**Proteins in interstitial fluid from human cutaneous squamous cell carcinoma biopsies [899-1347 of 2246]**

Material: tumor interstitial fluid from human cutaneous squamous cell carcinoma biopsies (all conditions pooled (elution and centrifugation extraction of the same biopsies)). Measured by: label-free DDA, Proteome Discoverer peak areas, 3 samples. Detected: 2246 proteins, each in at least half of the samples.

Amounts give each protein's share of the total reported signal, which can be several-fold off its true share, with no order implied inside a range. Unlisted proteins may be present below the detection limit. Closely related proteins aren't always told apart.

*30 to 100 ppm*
ATP-binding cassette sub-family E member 1 (ABCE1); Putative protein-lysine deacylase ABHD14B (ABHD14B); Golgi resident protein GCP60 (ACBD3); Cytoplasmic aconitate hydratase (ACO1); Adenosine deaminase (ADA); Proteasomal ubiquitin receptor ADRM1 (ADRM1); Adenylosuccinate lyase (ADSL); Adenylosuccinate synthetase isozyme 2 (ADSS2); Afamin (AFM); Aminoacyl tRNA synthase complex-interacting multifunctional protein 2 (AIMP2); Aldo-keto reductase family 1 member C1 (AKR1C1); Aldehyde dehydrogenase family 16 member A1 (ALDH16A1); Aldehyde dehydrogenase 1A1 (ALDH1A1); Alpha-aminoadipic semialdehyde dehydrogenase (ALDH7A1); THO complex subunit 4 (ALYREF); Angiogenin (ANG); Acidic leucine-rich nuclear phosphoprotein 32 family member E (ANP32E); Annexin A13 (ANXA13); AP-1 complex subunit beta-1 (AP1B1); AP-2 complex subunit mu (AP2M1); Acylamino-acid-releasing enzyme (APEH); Apolipoprotein C-I (APOC1); Apolipoprotein D (APOD); Apolipoprotein E (APOE); ADP-ribosylation factor 4 (ARF4); ADP-ribosylation factor 5 (ARF5); Actin-related protein 2/3 complex subunit 1A (ARPC1A); Actin-related protein 2/3 complex subunit 5-like protein (ARPC5L).
Arpin (ARPIN); cAMP-regulated phosphoprotein 19 (ARPP19); Retroviral-like aspartic protease 1 (ASPRV1); ATPase family AAA domain-containing protein 5 (ATAD5); Ubiquitin-like-conjugating enzyme ATG3 (ATG3); V-type proton ATPase catalytic subunit A (ATP6V1A); V-type proton ATPase subunit B, brain isoform (ATP6V1B2); V-type proton ATPase subunit C 1 (ATP6V1C1); V-type proton ATPase subunit E 1 (ATP6V1E1); BPTF-associated chromatin complex component 1 (BACC1); BAG family molecular chaperone regulator 3 (BAG3); Barrier-to-autointegration factor (BANF1); Apoptosis regulator BAX (BAX); Bcl-2-associated transcription factor 1 (BCLAF1); BH3-interacting domain death agonist (BID); RecQ-like DNA helicase BLM (BLM); Bleomycin hydrolase (BLMH); Bisphosphoglycerate mutase (BPGM); 3'(2'),5'-bisphosphate nucleotidase 1 (BPNT1); Protein BRICK1 (BRK1); eIF5-mimic protein 1 (BZW2); Ester hydrolase C11orf54 (C11orf54); Complement C1q subcomponent subunit B (C1QB); Complement C1s subcomponent (C1S); Complement C4-A (C4A); Complement C4-B (C4B); Calumenin (CALU); Cathelicidin antimicrobial peptide (CAMP).
Caprin-1 (CAPRIN1); Caspase recruitment domain-containing protein 16 (CARD16); Cysteine--tRNA ligase, cytoplasmic (CARS1); Caspase-3 (CASP3); Caspase-4 (CASP4); Caspase-7 (CASP7); Chromobox protein homolog 1 (CBX1); Chromobox protein homolog 5 (CBX5); Coiled-coil domain-containing protein 25 (CCDC25); Copper chaperone for superoxide dismutase (CCS); Monocyte differentiation antigen CD14 (CD14); CD59 glycoprotein (CD59); Cytidine deaminase (CDA); Cyclin-dependent kinase 11B (CDK11B); Cilia- and flagella- associated protein 210 (CFAP210); Complement factor I (CFI); Cingulin (CGN); Charged multivesicular body protein 4b (CHMP4B); Anamorsin (CIAPIN1); Citron Rho-interacting kinase (CIT); Tetranectin (CLEC3B); Chloride intracellular channel protein 2 (CLIC2); CAP-Gly domain-containing linker protein 1 (CLIP1); Calponin-3 (CNN3); Collagen alpha-1(XII) chain (COL12A1); Collagen alpha-2(I) chain (COL1A2); Collagen alpha-1(III) chain (COL3A1); Collagen alpha-2(V) chain (COL5A2).
Coatomer subunit epsilon (COPE); COP9 signalosome complex subunit 2 (COPS2); COP9 signalosome complex subunit 4 (COPS4); COP9 signalosome complex subunit 5 (COPS5); COP9 signalosome complex subunit 6 (COPS6); Coatomer subunit zeta-1 (COPZ1); Cysteine-rich protein 2 (CRIP2); Adapter molecule crk (CRK); Cold shock domain-containing protein E1 (CSDE1); Exportin-2 (CSE1L); Cystatin-C (CST3); Catenin alpha-1 (CTNNA1); Catenin beta-1 (CTNNB1); Cathepsin G (CTSG); Cathepsin Z (CTSZ); Cullin-2 (CUL2); Protein CutA (CUTA); CXXC motif containing zinc binding protein (CZIB); Decorin (DCN); m7GpppX diphosphatase (DCPS); Dynactin subunit 1 (DCTN1); Dynactin subunit 3 (DCTN3); DCN1-like protein 1 (DCUN1D1); Protein DDI1 homolog 2 (DDI2); ATP-dependent RNA helicase DDX1 (DDX1); ATP-dependent RNA helicase DDX19B (DDX19B); ATP-dependent RNA helicase DDX3X (DDX3X); Probable ATP-dependent RNA helicase DDX4 (DDX4).
Probable ATP-dependent RNA helicase DDX46 (DDX46); Probable ATP-dependent RNA helicase DDX5 (DDX5); Probable ATP-dependent RNA helicase DDX6 (DDX6); Protein DEK (DEK); Density-regulated protein (DENR); ATP-dependent RNA helicase A (DHX9); Diablo IAP-binding mitochondrial protein (DIABLO); Dermokine (DMKN); DnaJ homolog subfamily C member 9 (DNAJC9); Dynamin-1-like protein (DNM1L); Dynamin-2 (DNM2); Aspartyl aminopeptidase (DNPEP); Dihydropyrimidine dehydrogenase [NADP(+)] (DPYD); Dihydropyrimidinase-related protein 3 (DPYSL3); Desmoglein-1 (DSG1); Desmoglein-2 (DSG2); Dual specificity protein phosphatase 3 (DUSP3); Cytoplasmic dynein 1 light intermediate chain 2 (DYNC1LI2); Dynein light chain roadblock-type 1 (DYNLRB1); Endothelial differentiation-related factor 1 (EDF1); Early endosome antigen 1 (EEA1); EGF-containing fibulin-like extracellular matrix protein 1 (EFEMP1); EH domain-containing protein 1 (EHD1); EH domain-containing protein 4 (EHD4); Eukaryotic translation initiation factor 1A, Y-chromosomal (EIF1AY); Eukaryotic translation initiation factor 2A (EIF2A); Eukaryotic translation initiation factor 3 subunit F (EIF3F); Eukaryotic translation initiation factor 3 subunit H (EIF3H).
Eukaryotic translation initiation factor 3 subunit I (EIF3I); Eukaryotic translation initiation factor 3 subunit M (EIF3M); Eukaryotic initiation factor 4A-III (EIF4A3); Eukaryotic translation initiation factor 4E-binding protein 1 (EIF4EBP1); Eukaryotic translation initiation factor 4 gamma 2 (EIF4G2); Eukaryotic translation initiation factor 5B (EIF5B); Echinoderm microtubule-associated protein-like 2 (EML2); Protein enabled homolog (ENAH); Epidermal growth factor receptor kinase substrate 8-like protein 2 (EPS8L2); Endoplasmic reticulum resident protein 29 (ERP29); Ena/VASP-like protein (EVL); Envoplakin (EVPL); Prothrombin (F2); Fatty-acid amide hydrolase 2 (FAAH2); Fibulin-2 (FBLN2); Fructose-1,6-bisphosphatase 1 (FBP1); F-box only protein 2 (FBXO2); Low affinity immunoglobulin gamma Fc region receptor III-A (FCGR3A); Flap endonuclease 1 (FEN1); Fibroblast growth factor-binding protein 1 (FGFBP1); Fumarate hydratase, mitochondrial (FH); Four and a half LIM domains protein 2 (FHL2); Peptidyl-prolyl cis-trans isomerase FKBP2 (FKBP2); Fibronectin (FN1); Protein farnesyltransferase/geranylgeranyltransferase type-1 subunit alpha (FNTA); Ferritin heavy chain (FTH1); Ras GTPase-activating protein-binding protein 1 (G3BP1); Galactose mutarotase (GALM).
Neutral alpha-glucosidase AB (GANAB); Guanylate-binding protein 4 (GBP4); Guanylate-binding protein 6 (GBP6); Grancalcin (GCA); Glutamate--cysteine ligase catalytic subunit (GCLC); Glutamine--fructose-6-phosphate aminotransferase [isomerizing] 1 (GFPT1); GTPase IMAP family member 4 (GIMAP4); Ganglioside GM2 activator (GM2A); Mannose-1-phosphate guanylyltransferase catalytic subunit beta (GMPPB); GMP reductase 2 (GMPR2); GMP synthase [glutamine-hydrolyzing] (GMPS); Guanine nucleotide-binding protein G(i) subunit alpha-2 (GNAI2); EKC/KEOPS complex subunit GON7 (GON7); COP9 signalosome complex subunit 1 (GPS1); Glutathione peroxidase 3 (GPX3); Phospholipid hydroperoxide glutathione peroxidase GPX4 (GPX4); Glyoxylate reductase/hydroxypyruvate reductase (GRHPR); Gasdermin-D (GSDMD); Glycogen [starch] synthase, muscle (GYS1); Hepatoma-derived growth factor-related protein 2 (HDGFL2); Vigilin (HDLBP); Protein HGH1 homolog (HGH1); Hexokinase-1 (HK1); HLA class I histocompatibility antigen, A alpha chain (HLA-A); HLA class I histocompatibility antigen, C alpha chain (HLA-C); HLA class II histocompatibility antigen, DR alpha chain (HLA-DRA); High mobility group protein B3 (HMGB3); Hydroxymethylglutaryl-CoA synthase, cytoplasmic (HMGCS1).
Histamine N-methyltransferase (HNMT); Heterogeneous nuclear ribonucleoprotein H3 (HNRNPH3); Heterogeneous nuclear ribonucleoprotein R (HNRNPR); Heterogeneous nuclear ribonucleoprotein U-like protein 1 (HNRNPUL1); Heterogeneous nuclear ribonucleoprotein U-like protein 2 (HNRNPUL2); Haptoglobin-related protein (HPR); Heat shock factor-binding protein 1 (HSBP1); Isoamyl acetate-hydrolyzing esterase 1 homolog (IAH1); Isoleucine--tRNA ligase, cytoplasmic (IARS1); Insulin-degrading enzyme (IDE); Antiviral innate immune response effector IFIT1 (IFIT1); Immunoglobulin heavy variable 1-18 (IGHV1-18); Immunoglobulin heavy variable 3-15 (IGHV3-15); Immunoglobulin heavy variable 3-49 (IGHV3-49); Immunoglobulin heavy variable 3-72 (IGHV3-72); Immunoglobulin heavy variable 3-73 (IGHV3-73); Immunoglobulin heavy variable 4-28 (IGHV4-28); Immunoglobulin heavy variable 5-51 (IGHV5-51); Interleukin-36 receptor antagonist protein (IL36RN); Interleukin enhancer-binding factor 2 (ILF2); Inositol monophosphatase 1 (IMPA1); Inosine-5'-monophosphate dehydrogenase 2 (IMPDH2); Importin-5 (IPO5); Importin-7 (IPO7); Ras GTPase-activating-like protein IQGAP2 (IQGAP2); Isochorismatase domain-containing protein 1 (ISOC1); Inter-alpha-trypsin inhibitor heavy chain H3 (ITIH3); Inosine triphosphate pyrophosphatase (ITPA).
Junction plakoglobin (JUP); BTB/POZ domain-containing protein KCTD12 (KCTD12); Far upstream element-binding protein 2 (KHSRP); Kinesin light chain 1 (KLC1); Kallikrein-6 (KLK6); Leucine--tRNA ligase, cytoplasmic (LARS1); L-lactate dehydrogenase A-like 6A (LDHAL6A); Galectin-3-binding protein (LGALS3BP); Leucine-rich alpha-2-glycoprotein (LRG1); U6 snRNA-associated Sm-like protein LSm2 (LSM2); U6 snRNA-associated Sm-like protein LSm3 (LSM3); U6 snRNA-associated Sm-like protein LSm4 (LSM4); Acyl-protein thioesterase 2 (LYPLA2); Dual specificity mitogen-activated protein kinase kinase 1 (MAP2K1); Mitogen-activated protein kinase 9 (MAPK9); Methionine adenosyltransferase 2 subunit beta (MAT2B); Malignant T-cell-amplified sequence 1 (MCTS1); Methionine aminopeptidase 2 (METAP2); MICAL-like protein 1 (MICALL1); Misshapen-like kinase 1 (MINK1); Protein MIX23 (MIX23); Myeloid cell nuclear differentiation antigen (MNDA); MOB kinase activator 1B (MOB1B); 3-mercaptopyruvate sulfurtransferase (MPST); Protein LYRIC (MTDH); C-1-tetrahydrofolate synthase, cytoplasmic (MTHFD1); Unconventional myosin-XVIIIa (MYO18A); Unconventional myosin-Ib (MYO1B).
Marginal zone B- and B1-cell-specific protein (MZB1); N-alpha-acetyltransferase 10 (NAA10); N-alpha-acetyltransferase 50 (NAA50); NEDD8-activating enzyme E1 regulatory subunit (NAE1); NAD(P)H-hydrate epimerase (NAXE); Putative neutrophil cytosol factor 1B (NCF1B); Adaptin ear-binding coat-associated protein 2 (NECAP2); Nectin-1 (NECTIN1); NLR family CARD domain-containing protein 3 (NLRC3); Glycylpeptide N-tetradecanoyltransferase 1 (NMT1); Nuclear protein localization protein 4 homolog (NPLOC4); NAD(P)H dehydrogenase [quinone] 1 (NQO1); RNA cytosine C(5)-methyltransferase NSUN2 (NSUN2); Cytosolic 5'-nucleotidase 3A (NT5C3A); 5'-nucleotidase domain-containing protein 1 (NT5DC1); Cleavage and polyadenylation specificity factor subunit 5 (NUDT21); Optineurin (OPTN); Immunoglobulin delta heavy chain (P0DOX3); Polyadenylate-binding protein 1-like 2 (PABPC1L2A); Polyadenylate-binding protein 2 (PABPN1); Protein kinase C and casein kinase substrate in neurons protein 2 (PACSIN2); Platelet-activating factor acetylhydrolase IB subunit alpha1 (PAFAH1B3); Serine/threonine-protein kinase PAK 3 (PAK3); Bifunctional 3'-phosphoadenosine 5'-phosphosulfate synthase 1 (PAPSS1); Protein PBDC1 (PBDC1); Pterin-4-alpha-carbinolamine dehydratase (PCBD1); PEST proteolytic signal-containing nuclear protein (PCNP); Choline-phosphate cytidylyltransferase A (PCYT1A).
Programmed cell death protein 10 (PDCD10); Programmed cell death protein 5 (PDCD5); Programmed cell death protein 6 (PDCD6); PDZ and LIM domain protein 5 (PDLIM5); Pyridoxal kinase (PDXK); Peflin (PEF1); Prefoldin subunit 1 (PFDN1); Prefoldin subunit 4 (PFDN4); Prefoldin subunit 5 (PFDN5); Prefoldin subunit 6 (PFDN6); Phosphoacetylglucosamine mutase (PGM3); Phosphatidylinositol transfer protein alpha isoform (PITPNA); Plasminogen (PLG); Phosphomannomutase 2 (PMM2); Pyridoxine-5'-phosphate oxidase (PNPO); Phosphopantothenate--cysteine ligase (PPCS); Peptidyl-prolyl cis-trans isomerase H (PPIH); Protein phosphatase inhibitor 2 (PPP1R2); Protein phosphatase 1 regulatory subunit 7 (PPP1R7); Calcineurin subunit B type 1 (PPP3R1); Peroxisome proliferator-activated receptor gamma coactivator-related protein 1 (PPRC1); Peroxiredoxin-4 (PRDX4); cAMP-dependent protein kinase type II-alpha regulatory subunit (PRKAR2A); Pre-mRNA-processing factor 19 (PRPF19); Ribose-phosphate pyrophosphokinase 3 (PRPS1L1); Ribose-phosphate pyrophosphokinase 2 (PRPS2); Phosphoserine aminotransferase (PSAT1); Proteasome subunit beta type-6 (PSMB6).
26S proteasome regulatory subunit 6B (PSMC4); 26S proteasome regulatory subunit 8 (PSMC5); 26S proteasome regulatory subunit 10B (PSMC6); 26S proteasome non-ATPase regulatory subunit 1 (PSMD1); 26S proteasome non-ATPase regulatory subunit 14 (PSMD14); 26S proteasome non-ATPase regulatory subunit 4 (PSMD4); 26S proteasome non-ATPase regulatory subunit 5 (PSMD5); 26S proteasome non-ATPase regulatory subunit 7 (PSMD7); 26S proteasome non-ATPase regulatory subunit 8 (PSMD8); Proteasome activator complex subunit 3 (PSME3); Proteasome inhibitor PI31 subunit (PSMF1); Inactive tyrosine-protein kinase 7 (PTK7); Tyrosine-protein phosphatase non-receptor type 6 (PTPN6); Poly(U)-binding-splicing factor PUF60 (PUF60); Transcriptional activator protein Pur-alpha (PURA); Partner of Y14 and mago (PYM1); Glutamine--tRNA ligase (QARS1); Ras-related protein Rab-21 (RAB21); Ras-related protein Rab-5C (RAB5C); RNA-binding protein Raly (RALY); Ran GTPase-activating protein 1 (RANGAP1); Rap1 GTPase-GDP dissociation stimulator 1 (RAP1GDS1); Histone-binding protein RBBP4 (RBBP4); Histone-binding protein RBBP7 (RBBP7); RNA-binding motif protein, X chromosome (RBMX); Retinol-binding protein 4 (RBP4); E3 ubiquitin-protein ligase RBX1 (RBX1); Reticulocalbin-1 (RCN1).
Radixin (RDX); ATP-dependent DNA helicase Q1 (RECQL); Receptor expression-enhancing protein 5 (REEP5); Regulator of G-protein signaling 10 (RGS10); Regulator of G-protein signaling 22 (RGS22); Regulating synaptic membrane exocytosis protein 1 (RIMS1); Eosinophil cationic protein (RNASE3); Ribonuclease 7 (RNASE7); RNA-binding protein RO60 (RO60); Replication protein A 70 kDa DNA-binding subunit (RPA1); Replication protein A 32 kDa subunit (RPA2); Replication protein A 14 kDa subunit (RPA3); Large ribosomal subunit protein eL20 (RPL18A); Large ribosomal subunit protein eL21 (RPL21); Large ribosomal subunit protein eL28 (RPL28); Large ribosomal subunit protein eL30 (RPL30); Large ribosomal subunit protein eL34 (RPL34); Large ribosomal subunit protein eL33 (RPL35A); Large ribosomal subunit protein eL42 (RPL36A); Large ribosomal subunit protein uL6 (RPL9); Small ribosomal subunit protein eS17 (RPS17); Small ribosomal subunit protein uS12 (RPS23); Small ribosomal subunit protein eS24 (RPS24); Small ribosomal subunit protein eS26 (RPS26); Ras suppressor protein 1 (RSU1); Reticulon-3 (RTN3); RNA transcription, translation and transport factor protein (RTRAF); Protein S100-A14 (S100A14).
Serum amyloid A-4 protein (SAA4); SUMO-activating enzyme subunit 1 (SAE1); Protein SEC13 homolog (SEC13); Protein transport protein Sec31B (SEC31B); Selenide, water dikinase 1 (SEPHS1); Septin-11 (SEPTIN11); Septin-6 (SEPTIN6); Alpha-2-antiplasmin (SERPINF2); Serpin H1 (SERPINH1); Splicing factor 1 (SF1); Splicing factor 3A subunit 3 (SF3A3); Splicing factor 3B subunit 1 (SF3B1); Endophilin-A2 (SH3GL1); SH3 domain-containing kinase-binding protein 1 (SH3KBP1); Shootin-1 (SHTN1); Tyrosine-protein phosphatase non-receptor type substrate 1 (SIRPA); SLAIN motif-containing protein 2 (SLAIN2); STE20-like serine/threonine-protein kinase (SLK); Antileukoproteinase (SLPI); Small acidic protein (SMAP); Structural maintenance of chromosomes protein 6 (SMC6); Spermine synthase (SMS); U1 small nuclear ribonucleoprotein C (SNRPC); Small nuclear ribonucleoprotein Sm D2 (SNRPD2); Small nuclear ribonucleoprotein F (SNRPF); Putative small nuclear ribonucleoprotein G-like protein 15 (SNRPGP15); NHP2-like protein 1 (SNU13); Sorting nexin-1 (SNX1).
Sorting nexin-12 (SNX12); Sorting nexin-5 (SNX5); C-Jun-amino-terminal kinase-interacting protein 4 (SPAG9); Kunitz-type protease inhibitor 1 (SPINT1); Spectrin alpha chain, non-erythrocytic 1 (SPTAN1); Sorcin (SRI); Signal recognition particle 19 kDa protein (SRP19); Serine/arginine-rich splicing factor 2 (SRSF2); Serine/arginine-rich splicing factor 4 (SRSF4); Serine/arginine-rich splicing factor 5 (SRSF5); Serine/arginine-rich splicing factor 6 (SRSF6); Serine/arginine-rich splicing factor 9 (SRSF9); Sulfotransferase 2B1 (SULT2B1); Small ubiquitin-related modifier 3 (SUMO3); TATA-binding protein-associated factor 2N (TAF15); Transcription elongation factor A protein 1 (TCEA1); Transcription elongation regulator 1 (TCERG1); Testin (TES); Thrombospondin-1 (THBS1); THO complex subunit 2 (THOC2); THUMP domain-containing protein 1 (THUMPD1); Fructose-2,6-bisphosphatase TIGAR (TIGAR); Tropomodulin-3 (TMOD3); Lamina-associated polypeptide 2, isoforms beta/gamma (TMPO); Target of Myb1 membrane trafficking protein (TOM1); Thiopurine S-methyltransferase (TPMT); Tryptase beta-2 (TPSB2); Transformer-2 protein homolog beta (TRA2B).
Transcription intermediary factor 1-beta (TRIM28); Tripartite motif-containing protein 29 (TRIM29); Telomerase RNA component interacting RNase (TRIR); Translin-associated protein X (TSNAX); Thiosulfate:glutathione sulfurtransferase (TSTD1); Tubulin--tyrosine ligase-like protein 12 (TTLL12); Tubulin alpha-1A chain (TUBA1A); Tubulin beta-3 chain (TUBB3); Tubulin beta-6 chain (TUBB6); SUMO-activating enzyme subunit 2 (UBA2); NEDD8-activating enzyme E1 catalytic subunit (UBA3); Ubiquitin-conjugating enzyme E2 E3 (UBE2E3); Ubiquitin-conjugating enzyme E2 G1 (UBE2G1); Ubiquitin-conjugating enzyme E2 H (UBE2H); Ubiquitin-conjugating enzyme E2 variant 2 (UBE2V2); Ubiquitin-conjugating enzyme E2 Z (UBE2Z); Ubiquilin-1 (UBQLN1); UBX domain-containing protein 1 (UBXN1); Regulator of nonsense transcripts 1 (UPF1); Synaptic vesicle membrane protein VAT-1 homolog (VAT1); Prefoldin subunit 3 (VBP1); Intermembrane lipid transfer protein VPS13C (VPS13C); Vacuolar protein sorting-associated protein 26A (VPS26A); Vacuolar protein sorting-associated protein VTA1 homolog (VTA1); WD repeat-containing protein 82 (WDR82); Serine/threonine-protein kinase WNK2 (WNK2); Exportin-1 (XPO1); Synaptobrevin homolog YKT6 (YKT6).
Uncharacterized protein ZSWIM9 (ZSWIM9).